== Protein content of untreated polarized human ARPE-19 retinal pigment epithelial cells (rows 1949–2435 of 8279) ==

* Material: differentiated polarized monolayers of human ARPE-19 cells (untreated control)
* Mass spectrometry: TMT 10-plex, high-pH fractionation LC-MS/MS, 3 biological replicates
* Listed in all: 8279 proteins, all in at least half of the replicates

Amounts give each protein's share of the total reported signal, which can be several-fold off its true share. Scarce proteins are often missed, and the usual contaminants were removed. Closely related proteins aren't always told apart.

Gene	Protein name	Amount (%)
AGFG1	Arf-GAP domain and FG repeat-containing protein 1	0.012
HACD3	Very-long-chain (3R)-3-hydroxyacyl-CoA dehydratase 3	0.012
DOCK1	Dedicator of cytokinesis protein 1	0.012
IDH3A	Isocitrate dehydrogenase [NAD] subunit alpha, mitochondrial	0.012
PTPN12	Tyrosine-protein phosphatase non-receptor type 12	0.012
GMDS	GDP-mannose 4,6 dehydratase	0.012
BICD2	Protein bicaudal D homolog 2	0.012
CRAT	Carnitine O-acetyltransferase	0.012
GCC1	GRIP and coiled-coil domain-containing protein 1	0.012
FAM98A	Protein FAM98A	0.012
TBRG4	FAST kinase domain-containing protein 4	0.012
RAB34	Ras-related protein Rab-34	0.012
SRP14	Signal recognition particle 14 kDa protein	0.012
NDUFA4	Cytochrome c oxidase subunit NDUFA4	0.012
KMT2A	Histone-lysine N-methyltransferase 2A	0.012
PLCD3	1-phosphatidylinositol 4,5-bisphosphate phosphodiesterase delta-3	0.012
DOP1B	Protein DOP1B	0.012
SREK1	Splicing regulatory glutamine/lysine-rich protein 1	0.012
BPNT2	Golgi-resident adenosine 3',5'-bisphosphate 3'-phosphatase	0.012
NCOA5	Nuclear receptor coactivator 5	0.012
NRD1	Nardilysin	0.012
SEMA3C	Semaphorin-3C	0.012
CDC42BPA	Serine/threonine-protein kinase MRCK alpha	0.012
ECHDC1	Ethylmalonyl-CoA decarboxylase	0.012
CPSF3	Cleavage and polyadenylation specificity factor subunit 3	0.012
ARSA	Arylsulfatase A	0.012
TM9SF1	Transmembrane 9 superfamily member 1	0.012
BMS1	Ribosome biogenesis protein BMS1 homolog	0.012
STOML2	Stomatin-like protein 2, mitochondrial	0.012
NT5DC3	5'-nucleotidase domain-containing protein 3	0.012
RSU1	Ras suppressor protein 1	0.012
BTAF1	TATA-binding protein-associated factor 172	0.012
PURA	Transcriptional activator protein Pur-alpha	0.012
PELP1	Proline-, glutamic acid- and leucine-rich protein 1	0.012
IVNS1ABP	Influenza virus NS1A-binding protein	0.012
HSD17B10	3-hydroxyacyl-CoA dehydrogenase type-2	0.012
POGLUT2	Protein O-glucosyltransferase 2	0.012
XPOT	Exportin-T	0.012
WDR43	WD repeat-containing protein 43	0.012
SLC4A1AP	Kanadaptin	0.012
SCYL1	N-terminal kinase-like protein	0.012
THYN1	Thymocyte nuclear protein 1	0.012
USP54	Ubiquitin carboxyl-terminal hydrolase 54	0.012
SKIC2	Superkiller complex protein 2	0.012
ACOT7	Cytosolic acyl coenzyme A thioester hydrolase	0.012
UQCRB	Cytochrome b-c1 complex subunit 7	0.012
FXR2	RNA-binding protein FXR2	0.012
PNP	Purine nucleoside phosphorylase	0.012
AIP	AH receptor-interacting protein	0.012
BCAT2	Branched-chain-amino-acid aminotransferase, mitochondrial	0.012
FRMD6	FERM domain-containing protein 6	0.012
CMPK1	UMP-CMP kinase	0.012
RAB35	Ras-related protein Rab-35	0.012
MCCC2	Methylcrotonoyl-CoA carboxylase beta chain, mitochondrial	0.012
CD63	CD63 antigen	0.012
GPNMB	Transmembrane glycoprotein NMB	0.012
TOMM34	Mitochondrial import receptor subunit TOM34	0.012
ATM	Serine-protein kinase ATM	0.012
ACAD11	Acyl-CoA dehydrogenase family member 11	0.012
MON2	Protein MON2 homolog	0.012
KRR1	KRR1 small subunit processome component homolog	0.012
MRPL37	Large ribosomal subunit protein mL37	0.012
RP2	Protein XRP2	0.012
ZNF326	DBIRD complex subunit ZNF326	0.012
SORBS2	Sorbin and SH3 domain-containing protein 2	0.012
ERICH5	Glutamate-rich protein 5	0.012
ADSL	Adenylosuccinate lyase	0.012
JAK1	Tyrosine-protein kinase JAK1	0.012
SF3B6	Splicing factor 3B subunit 6	0.012
ETHE1	Persulfide dioxygenase ETHE1, mitochondrial	0.012
TSR1	Pre-rRNA-processing protein TSR1 homolog	0.012
PRKAG1	5'-AMP-activated protein kinase subunit gamma-1	0.012
COX5A	Cytochrome c oxidase subunit 5A, mitochondrial	0.012
DNAJC11	DnaJ homolog subfamily C member 11	0.012
ZNF512	Zinc finger protein 512	0.012
NHSL3	NHS-like protein 3	0.012
TBCD	Tubulin-specific chaperone D	0.012
UTP15	U3 small nucleolar RNA-associated protein 15 homolog	0.012
ZMYM4	Zinc finger MYM-type protein 4	0.012
PLXND1	Plexin-D1	0.012
ACBD5	Acyl-CoA-binding domain-containing protein 5	0.012
GOLGA1	Golgin subfamily A member 1	0.012
BCAS2	Pre-mRNA-splicing factor SPF27	0.012
ELOC	Elongin-C	0.012
CPSF2	Cleavage and polyadenylation specificity factor subunit 2	0.012
STAU2	Double-stranded RNA-binding protein Staufen homolog 2	0.012
RICTOR	Rapamycin-insensitive companion of mTOR	0.011
ITGB8	Integrin beta-8	0.011
NUP50	Nuclear pore complex protein Nup50	0.011
MTCL1	Microtubule cross-linking factor 1	0.011
TBCE	Tubulin-specific chaperone E	0.011
PSMB4	Proteasome subunit beta type-4	0.011
CYFIP2	Cytoplasmic FMR1-interacting protein 2	0.011
TCEAL4	Transcription elongation factor A protein-like 4	0.011
GPS1	COP9 signalosome complex subunit 1	0.011
RAB18	Ras-related protein Rab-18	0.011
IGFBP3	Insulin-like growth factor-binding protein 3	0.011
LEMD3	Inner nuclear membrane protein Man1	0.011
ARHGAP29	Rho GTPase-activating protein 29	0.011
RFC4	Replication factor C subunit 4	0.011
DAZAP1	DAZ-associated protein 1	0.011
OGFRL1	Opioid growth factor receptor-like protein 1	0.011
RNPS1	RNA-binding protein with serine-rich domain 1	0.011
GLIPR2	Golgi-associated plant pathogenesis-related protein 1	0.011
TBK1	Serine/threonine-protein kinase TBK1	0.011
VPS18	Vacuolar protein sorting-associated protein 18 homolog	0.011
TSNAX	Translin-associated protein X	0.011
PCK2	Phosphoenolpyruvate carboxykinase [GTP], mitochondrial	0.011
PEDS1-UBE2V1	HCG2044781	0.011
NOL6	Nucleolar protein 6	0.011
XAB2	Pre-mRNA-splicing factor SYF1	0.011
WFS1	Wolframin	0.011
MSH3	DNA mismatch repair protein Msh3	0.011
XRCC4	DNA repair protein XRCC4	0.011
PTCD3	Small ribosomal subunit protein mS39	0.011
UBE2N	Ubiquitin-conjugating enzyme E2 N	0.011
FUT8	Alpha-(1,6)-fucosyltransferase	0.011
ATG7	Ubiquitin-like modifier-activating enzyme ATG7	0.011
HMGCS1	Hydroxymethylglutaryl-CoA synthase, cytoplasmic	0.011
UFD1	Ubiquitin recognition factor in ER-associated degradation protein 1	0.011
DDAH2	Putative hydrolase DDAH2	0.011
CEMIP2	Cell surface hyaluronidase CEMIP2	0.011
CREBBP	CREB-binding protein	0.011
RPS20	Small ribosomal subunit protein uS10	0.011
ANO10	Anoctamin-10	0.011
TAOK1	Serine/threonine-protein kinase TAO1	0.011
ZC3H7B	Zinc finger CCCH domain-containing protein 7B	0.011
SGTA	Small glutamine-rich tetratricopeptide repeat-containing protein alpha	0.011
KLC4	Kinesin light chain 4	0.011
SHMT1	Serine hydroxymethyltransferase, cytosolic	0.011
UBE2O	(E3-independent) E2 ubiquitin-conjugating enzyme	0.011
PDE4DIP	Myomegalin	0.011
NAE1	NEDD8-activating enzyme E1 regulatory subunit	0.011
STAT6	Signal transducer and activator of transcription 6	0.011
ATP6V0D1	V-type proton ATPase subunit d 1	0.011
ACAT2	Acetyl-CoA acetyltransferase, cytosolic	0.011
UTP6	U3 small nucleolar RNA-associated protein 6 homolog	0.011
RBM22	Pre-mRNA-splicing factor RBM22	0.011
ERLEC1	Endoplasmic reticulum lectin 1	0.011
CRYZ	Quinone oxidoreductase	0.011
CLASP2	CLIP-associating protein 2	0.011
INTS1	Integrator complex subunit 1	0.011
PODXL	Podocalyxin	0.011
SCYL2	SCY1-like protein 2	0.011
CYB5R1	NADH-cytochrome b5 reductase 1	0.011
LAMP1	Lysosome-associated membrane glycoprotein 1	0.011
PCID2	PCI domain-containing protein 2	0.011
CPT1A	Carnitine O-palmitoyltransferase 1, liver isoform	0.011
CSTF2T	Cleavage stimulation factor subunit 2 tau variant	0.011
SEMA7A	Semaphorin-7A	0.011
ATRN	Attractin	0.011
DENR	Density-regulated protein	0.011
RAVER1	Ribonucleoprotein PTB-binding 1	0.011
PFAS	Phosphoribosylformylglycinamidine synthase	0.011
CD276	CD276 antigen	0.011
CMTR1	Cap-specific mRNA (nucleoside-2'-O-)-methyltransferase 1	0.011
SRM	Spermidine synthase	0.011
METAP2	Methionine aminopeptidase 2	0.011
CARMIL1	F-actin-uncapping protein LRRC16A	0.011
PALM	Paralemmin-1	0.011
RPS14	Small ribosomal subunit protein uS11	0.011
RBM27	RNA-binding protein 27	0.011
GPATCH8	G patch domain-containing protein 8	0.011
RFTN1	Raftlin	0.011
ALG5	Dolichyl-phosphate beta-glucosyltransferase	0.011
TXN	Thioredoxin	0.011
CHORDC1	Cysteine and histidine-rich domain-containing protein 1	0.011
PPIH	Peptidyl-prolyl cis-trans isomerase H	0.011
YME1L1	ATP-dependent zinc metalloprotease YME1L1	0.011
RBM15	RNA-binding protein 15	0.011
CDH17	Cadherin-17	0.011
RTF1	RNA polymerase-associated protein RTF1 homolog	0.011
SERPINE2	Glia-derived nexin	0.011
CDK12	Cyclin-dependent kinase 12	0.011
UBFD1	Ubiquitin domain-containing protein UBFD1	0.011
MRPS9	Small ribosomal subunit protein uS9m	0.011
GLO1	Lactoylglutathione lyase	0.011
ZCCHC8	Zinc finger CCHC domain-containing protein 8	0.011
ECE1	Endothelin-converting enzyme 1	0.011
WDR18	WD repeat-containing protein 18	0.011
ARAP1	Arf-GAP with Rho-GAP domain, ANK repeat and PH domain-containing protein 1	0.011
PKN1	Serine/threonine-protein kinase N1	0.011
GAK	Cyclin-G-associated kinase	0.011
TPD52L1	Tumor protein D53	0.011
CTNNAL1	Alpha-catulin	0.011
EPHB4	Ephrin type-B receptor 4	0.011
COL4A1	Collagen alpha-1(IV) chain	0.011
NIPSNAP3A	Protein NipSnap homolog 3A	0.011
MAPK3	Mitogen-activated protein kinase 3	0.011
CCDC22	Coiled-coil domain-containing protein 22	0.011
SIPA1L3	Signal-induced proliferation-associated 1-like protein 3	0.011
EHD3	EH domain-containing protein 3	0.011
RHOG	Rho-related GTP-binding protein RhoG	0.011
CIRH1A	Cirhin	0.011
CLPB	Mitochondrial disaggregase	0.011
FDXR	NADPH:adrenodoxin oxidoreductase, mitochondrial	0.011
ADRM1	Proteasomal ubiquitin receptor ADRM1	0.011
SIAE	Sialate O-acetylesterase	0.011
MRPS22	Small ribosomal subunit protein mS22	0.011
ARPC3	Actin-related protein 2/3 complex subunit 3	0.011
RAB11FIP5	Rab11 family-interacting protein 5	0.011
RASA1	Ras GTPase-activating protein 1	0.011
FAM91A1	Protein FAM91A1	0.011
WASF2	Actin-binding protein WASF2	0.011
FMNL3	Formin-like protein 3	0.011
ARGLU1	Arginine and glutamate-rich protein 1	0.011
PSAT1	Phosphoserine aminotransferase	0.011
RPL35	Large ribosomal subunit protein uL29	0.011
RAB8B	Ras-related protein Rab-8B	0.011
TIAL1	Nucleolysin TIAR	0.011
SH2D4A	SH2 domain-containing protein 4A	0.011
DNTTIP2	Deoxynucleotidyltransferase terminal-interacting protein 2	0.011
CD9	Tetraspanin	0.011
CNPY3	Protein canopy homolog 3	0.011
COG4	Conserved oligomeric Golgi complex subunit 4	0.011
DCTN4	Dynactin subunit 4	0.011
AK1	Adenylate kinase isoenzyme 1	0.011
KBTBD11	Kelch repeat and BTB domain-containing protein 11	0.011
SURF6	Surfeit locus protein 6	0.011
CYB5B	Cytochrome b5 type B	0.011
NEDD8-MDP1	Protein NEDD8-MDP1	0.011
WDR5	WD repeat-containing protein 5	0.011
LANCL1	Glutathione S-transferase LANCL1	0.011
PRRC1	Protein PRRC1	0.011
VWA8	von Willebrand factor A domain-containing protein 8	0.011
LZTFL1	Leucine zipper transcription factor-like protein 1	0.011
ANK2	Ankyrin-2	0.011
WDR36	WD repeat-containing protein 36	0.011
SDAD1	Protein SDA1 homolog	0.011
GRIPAP1	GRIP1-associated protein 1	0.011
CARM1	Histone-arginine methyltransferase CARM1	0.011
PMPCB	Mitochondrial-processing peptidase subunit beta	0.011
TBC1D15	TBC1 domain family member 15	0.011
PYCR1	Pyrroline-5-carboxylate reductase 1, mitochondrial	0.011
ACSF2	Medium-chain acyl-CoA ligase ACSF2, mitochondrial	0.011
SIRPA	Tyrosine-protein phosphatase non-receptor type substrate 1	0.011
OCRL	Inositol polyphosphate 5-phosphatase OCRL	0.011
ARID4B	AT-rich interactive domain-containing protein 4B	0.011
LIG3	DNA ligase 3	0.011
GALE	UDP-glucose 4-epimerase	0.011
PDXK	Pyridoxal kinase	0.011
RBM12B	RNA-binding protein 12B	0.011
ACOX3	Peroxisomal acyl-coenzyme A oxidase 3	0.011
NCOR1	Nuclear receptor corepressor 1	0.011
ITGB3	Integrin beta-3	0.011
RPL22	Large ribosomal subunit protein eL22	0.011
GTF3C5	General transcription factor 3C polypeptide 5	0.011
KIAA0319L	Dyslexia-associated protein KIAA0319-like protein	0.011
NUDCD3	NudC domain-containing protein 3	0.011
PIGT	GPI-anchor transamidase component PIGT	0.011
YTHDC1	YTH domain-containing protein 1	0.011
TMED4	Transmembrane emp24 domain-containing protein 4	0.011
EXOSC9	Exosome complex component RRP45	0.011
RECK	Reversion-inducing cysteine-rich protein with Kazal motifs	0.011
EHD4	EH domain-containing protein 4	0.011
NELFA	Negative elongation factor A	0.011
MYO5C	Unconventional myosin-Vc	0.011
EIF2B3	Translation initiation factor eIF2B subunit gamma	0.011
STX4	Syntaxin-4	0.011
DDX41	Probable ATP-dependent RNA helicase DDX41	0.011
NAA10	N-alpha-acetyltransferase 10	0.01
ARHGEF40	Rho guanine nucleotide exchange factor 40	0.01
WAPL	Wings apart-like protein homolog	0.01
HKDC1	Hexokinase HKDC1	0.01
ARFGEF3	Brefeldin A-inhibited guanine nucleotide-exchange protein 3	0.01
CRELD1	Protein disulfide isomerase CRELD1	0.01
FAM98B	Protein FAM98B	0.01
PHPT1	14 kDa phosphohistidine phosphatase	0.01
PPWD1	Peptidylprolyl isomerase domain and WD repeat-containing protein 1	0.01
STIM1	Stromal interaction molecule 1	0.01
SRSF10	Serine/arginine-rich splicing factor 10	0.01
LRRC40	Leucine-rich repeat-containing protein 40	0.01
DNPEP	Aspartyl aminopeptidase	0.01
CDC16	Cell division cycle protein 16 homolog	0.01
ECM1	Extracellular matrix protein 1	0.01
PHKB	Phosphorylase b kinase regulatory subunit beta	0.01
SEMA3B	Semaphorin-3B	0.01
TGFB2	Transforming growth factor beta-2 proprotein	0.01
GPKOW	G-patch domain and KOW motifs-containing protein	0.01
DHCR24	Delta(24)-sterol reductase	0.01
EIF2B4	Translation initiation factor eIF2B subunit delta	0.01
GLRX3	Glutaredoxin-3	0.01
TBL3	Transducin beta-like protein 3	0.01
VIRMA	Protein virilizer homolog	0.01
RBM6	RNA-binding protein 6	0.01
PCF11	Pre-mRNA cleavage complex 2 protein Pcf11	0.01
CORO2B	Coronin-2B	0.01
PPIL4	Peptidyl-prolyl cis-trans isomerase-like 4	0.01
RAB23	Ras-related protein Rab-23	0.01
VEPH1	Ventricular zone-expressed PH domain-containing protein homolog 1	0.01
SLC4A7	Sodium bicarbonate cotransporter 3	0.01
PFDN2	Prefoldin subunit 2	0.01
MINPP1	Multiple inositol polyphosphate phosphatase 1	0.01
CHD3	Chromodomain-helicase-DNA-binding protein 3	0.01
BOP1	Ribosome biogenesis protein BOP1	0.01
TENM3	Teneurin-3	0.01
CHID1	Chitinase domain-containing protein 1	0.01
NID2	Nidogen-2	0.01
MTCH2	Mitochondrial carrier homolog 2	0.01
EIF6	Eukaryotic translation initiation factor 6	0.01
IRF2BPL	Probable E3 ubiquitin-protein ligase IRF2BPL	0.01
TPRN	Taperin	0.01
UCHL5	Ubiquitin carboxyl-terminal hydrolase	0.01
PSMD7	26S proteasome non-ATPase regulatory subunit 7	0.01
A0A096LPI6	Uncharacterized protein	0.01
MID1	E3 ubiquitin-protein ligase Midline-1	0.01
MRPS27	Small ribosomal subunit protein mS27	0.01
NAA25	N-alpha-acetyltransferase 25, NatB auxiliary subunit	0.01
DNAJB6	DnaJ homolog subfamily B member 6	0.01
SUCLG1	Succinate--CoA ligase [ADP/GDP-forming] subunit alpha, mitochondrial	0.01
SRI	Sorcin	0.01
RELCH	RAB11-binding protein RELCH	0.01
RFC5	Replication factor C subunit 5	0.01
FAHD1	Oxaloacetate tautomerase FAHD1, mitochondrial	0.01
SF3A2	Splicing factor 3A subunit 2	0.01
GIT1	ARF GTPase-activating protein GIT1	0.01
ERLIN1	Erlin-1	0.01
FAM3C	Protein FAM3C	0.01
SLC25A20	Mitochondrial carnitine/acylcarnitine carrier protein	0.01
GFUS	GDP-L-fucose synthase	0.01
PPP1R8	Nuclear inhibitor of protein phosphatase 1	0.01
VPS53	Vacuolar protein sorting-associated protein 53 homolog	0.01
SCCPDH	Saccharopine dehydrogenase-like oxidoreductase	0.01
CSRP1	Cysteine and glycine-rich protein 1	0.01
ABHD12	Lysophosphatidylserine lipase ABHD12	0.01
NIFK	MKI67 FHA domain-interacting nucleolar phosphoprotein	0.01
USP25	Ubiquitin carboxyl-terminal hydrolase 25	0.01
GNAI3	Guanine nucleotide-binding protein G(i) subunit alpha-3	0.01
CDC40	Pre-mRNA-processing factor 17	0.01
SYAP1	Synapse-associated protein 1	0.01
SETX	Probable helicase senataxin	0.01
PPP1R7	Protein phosphatase 1 regulatory subunit 7	0.01
PON2	Serum paraoxonase/arylesterase 2	0.01
MAP1S	Microtubule-associated protein 1S	0.01
MAPRE3	Microtubule-associated protein RP/EB family member 3	0.01
DTYMK	Thymidylate kinase	0.01
PKD2	Polycystin-2	0.01
SMTN	Smoothelin	0.01
OCIAD1	OCIA domain-containing protein 1	0.01
ARHGEF10	Rho guanine nucleotide exchange factor 10	0.01
TRIM56	E3 ubiquitin-protein ligase TRIM56	0.01
ELOB	Elongin-B	0.01
ATP5PF	ATP synthase peripheral stalk subunit F6, mitochondrial	0.01
SETD3	Actin-histidine N-methyltransferase	0.01
DAPK1	Death-associated protein kinase 1	0.01
LMOD1	Leiomodin-1	0.01
MRPL45	39S ribosomal protein L45, mitochondrial	0.01
SLC4A4	Electrogenic sodium bicarbonate cotransporter 1	0.01
CLIP2	CAP-Gly domain-containing linker protein 2	0.01
KANK1	KN motif and ankyrin repeat domain-containing protein 1	0.01
UBA3	NEDD8-activating enzyme E1 catalytic subunit	0.01
UBE2Z	Ubiquitin-conjugating enzyme E2 Z	0.01
WDR33	pre-mRNA 3' end processing protein WDR33	0.01
CLPTM1	Putative lipid scramblase CLPTM1	0.01
BCAP29	B-cell receptor-associated protein 29	0.01
MARK2	Serine/threonine-protein kinase MARK2	0.01
CAVIN2	Caveolae-associated protein 2	0.01
HLA-B	HLA class I histocompatibility antigen, B alpha chain	0.01
PLIN2	Perilipin-2	0.01
DNAJC5	DnaJ homolog subfamily C member 5	0.01
CNOT3	CCR4-NOT transcription complex subunit 3	0.0099
GET3	ATPase GET3	0.0099
ICAM1	Intercellular adhesion molecule 1	0.0099
ANP32B	Acidic leucine-rich nuclear phosphoprotein 32 family member B	0.0099
RRP1	Ribosomal RNA processing protein 1 homolog A	0.0099
AKAP8L	A-kinase anchor protein 8-like	0.0099
PCCA	Propionyl-CoA carboxylase alpha chain, mitochondrial	0.0099
DMD	Dystrophin	0.0099
RABL6	Rab-like protein 6	0.0099
SRP9	Signal recognition particle 9 kDa protein	0.0099
UBE3C	Ubiquitin-protein ligase E3C	0.0099
HERC4	Probable E3 ubiquitin-protein ligase HERC4	0.0099
PGAM5	Serine/threonine-protein phosphatase PGAM5, mitochondrial	0.0099
EPB41	Protein 4.1	0.0099
RNF40	E3 ubiquitin-protein ligase BRE1B	0.0099
IVD	Isovaleryl-CoA dehydrogenase, mitochondrial	0.0099
DYNC2H1	Cytoplasmic dynein 2 heavy chain 1	0.0098
DHX57	Putative ATP-dependent RNA helicase DHX57	0.0098
MAT2B	Methionine adenosyltransferase 2 subunit beta	0.0098
CALCOCO2	Calcium-binding and coiled-coil domain-containing protein 2	0.0098
DDX50	ATP-dependent RNA helicase DDX50	0.0098
STAM2	Signal transducing adapter molecule 2	0.0098
SLITRK4	SLIT and NTRK-like protein 4	0.0098
BCAT1	Branched-chain-amino-acid aminotransferase, cytosolic	0.0098
TGFB1I1	Transforming growth factor beta-1-induced transcript 1 protein	0.0098
DDB2	DNA damage-binding protein 2	0.0098
MAGI1	Membrane-associated guanylate kinase, WW and PDZ domain-containing protein 1	0.0098
NAGLU	Alpha-N-acetylglucosaminidase	0.0098
WDR82	WD repeat-containing protein 82	0.0098
PTPRB	Receptor-type tyrosine-protein phosphatase beta	0.0098
TP53BP2	Apoptosis-stimulating of p53 protein 2	0.0098
SLIRP	SRA stem-loop-interacting RNA-binding protein, mitochondrial	0.0098
ZZEF1	Zinc finger ZZ-type and EF-hand domain-containing protein 1	0.0098
PWP2	Periodic tryptophan protein 2 homolog	0.0098
MAP4K5	Mitogen-activated protein kinase kinase kinase kinase 5	0.0097
TBC1D8B	TBC1 domain family member 8B	0.0097
SCAF8	SR-related and CTD-associated factor 8	0.0097
FADS2	Acyl-CoA 6-desaturase	0.0097
RNF13	E3 ubiquitin-protein ligase RNF13	0.0097
FHIP2A	FHF complex subunit HOOK interacting protein 2A	0.0097
STRN3	Striatin-3	0.0097
COPE	Coatomer subunit epsilon	0.0097
NFKB2	Nuclear factor NF-kappa-B p100 subunit	0.0097
STBD1	Starch-binding domain-containing protein 1	0.0097
BROX	BRO1 domain-containing protein BROX	0.0096
ABCA2	ATP-binding cassette sub-family A member 2	0.0096
CDC42EP1	Cdc42 effector protein 1	0.0096
BAG6	Large proline-rich protein BAG6	0.0096
GDI1	Rab GDP dissociation inhibitor alpha	0.0096
SMG1	Serine/threonine-protein kinase SMG1	0.0096
DHRS1	Dehydrogenase/reductase SDR family member 1	0.0096
ADAM17	Disintegrin and metalloproteinase domain-containing protein 17	0.0096
ETFDH	Electron transfer flavoprotein-ubiquinone oxidoreductase, mitochondrial	0.0096
ZC3H4	Zinc finger CCCH domain-containing protein 4	0.0096
SNRNP40	U5 small nuclear ribonucleoprotein 40 kDa protein	0.0096
GATAD2A	Transcriptional repressor p66-alpha	0.0096
L7N2F9	V-SNARE coiled-coil homology domain-containing protein	0.0096
DICER1	Endoribonuclease Dicer	0.0096
INTS13	Integrator complex subunit 13	0.0096
DBI	Acyl-CoA-binding protein	0.0096
M6PR	Cation-dependent mannose-6-phosphate receptor	0.0095
NENF	Neudesin	0.0095
HEATR5A	HEAT repeat-containing protein 5A	0.0095
SRFBP1	Serum response factor-binding protein 1	0.0095
TBC1D10B	TBC1 domain family member 10B	0.0095
MRPL11	Large ribosomal subunit protein uL11m	0.0095
SLC35B2	Adenosine 3'-phospho 5'-phosphosulfate transporter 1	0.0095
PROCR	Endothelial protein C receptor	0.0095
USP8	Ubiquitin carboxyl-terminal hydrolase 8	0.0095
PIP4K2C	Phosphatidylinositol 5-phosphate 4-kinase type-2 gamma	0.0095
RAB5A	Ras-related protein Rab-5A	0.0095
DAK	Bifunctional ATP-dependent dihydroxyacetone kinase/FAD-AMP lyase (cyclizing)	0.0095
TRIR	Telomerase RNA component interacting RNase	0.0095
PDLIM2	PDZ and LIM domain protein 2	0.0095
LMAN2L	VIP36-like protein	0.0095
HINT1	Adenosine 5'-monophosphoramidase HINT1	0.0095
ERCC3	General transcription and DNA repair factor IIH helicase/translocase subunit XPB	0.0094
MAN2B2	Epididymis-specific alpha-mannosidase	0.0094
DIABLO	Diablo IAP-binding mitochondrial protein	0.0094
ANKZF1	tRNA endonuclease ANKZF1	0.0094
HMGB3	High mobility group protein B3	0.0094
ZC3HC1	Zinc finger C3HC-type protein 1	0.0094
MTA1	Metastasis-associated protein MTA1	0.0094
FRMD4A	FERM domain-containing protein 4A	0.0094
STOM	Stomatin	0.0094
FIP1L1	Pre-mRNA 3'-end-processing factor FIP1	0.0094
VCPIP1	Deubiquitinating protein VCPIP1	0.0094
THOC5	THO complex subunit 5	0.0094
APOOL	MICOS complex subunit MIC27	0.0094
PARP14	Protein mono-ADP-ribosyltransferase PARP14	0.0094
COG3	Conserved oligomeric Golgi complex subunit 3	0.0094
GAR1	H/ACA ribonucleoprotein complex subunit 1	0.0094
CHP1	Calcineurin B homologous protein 1	0.0094
MOSPD2	Motile sperm domain-containing protein 2	0.0093
UBE4B	Ubiquitin conjugation factor E4 B	0.0093
CDKN2AIP	CDKN2A-interacting protein	0.0093
YTHDC2	3'-5' RNA helicase YTHDC2	0.0093
FAM136A	Protein FAM136A	0.0093
COG1	Conserved oligomeric Golgi complex subunit 1	0.0093
CEP170B	Centrosomal protein of 170 kDa protein B	0.0093
RMDN1	Regulator of microtubule dynamics protein 1	0.0093
GPC4	Glypican-4	0.0093
AKAP17A	A-kinase anchor protein 17A	0.0093
CD47	Leukocyte surface antigen CD47	0.0093
VPS8	Vacuolar protein sorting-associated protein 8 homolog	0.0093
GJA1	Gap junction alpha-1 protein	0.0093
ERGIC3	Endoplasmic reticulum-Golgi intermediate compartment protein 3	0.0093
LGALS3	Galectin-3	0.0093
SRPK2	SRSF protein kinase 2	0.0093
SGSH	N-sulphoglucosamine sulphohydrolase	0.0093
SRSF4	Serine/arginine-rich splicing factor 4	0.0093
METTL3	N(6)-adenosine-methyltransferase catalytic subunit METTL3	0.0093
ACOT2	Acyl-coenzyme A thioesterase 2, mitochondrial	0.0093
PDCD6	Programmed cell death protein 6	0.0093
CYCS	Cytochrome c	0.0093
PIK3R4	Phosphoinositide 3-kinase regulatory subunit 4	0.0092
CELF2	CUGBP Elav-like family member 2	0.0092
STX3	Syntaxin-3	0.0092
MRPS7	28S ribosomal protein S7, mitochondrial	0.0092
UBE2I	SUMO-conjugating enzyme UBC9	0.0092
IRF2BP2	Interferon regulatory factor 2-binding protein 2	0.0092
AASS	Alpha-aminoadipic semialdehyde synthase, mitochondrial	0.0092
PELO	Protein pelota homolog	0.0092
DNAJC9	DnaJ homolog subfamily C member 9	0.0092
PMM2	Phosphomannomutase 2	0.0092
NMT2	Glycylpeptide N-tetradecanoyltransferase	0.0092
TBC1D5	TBC1 domain family member 5	0.0092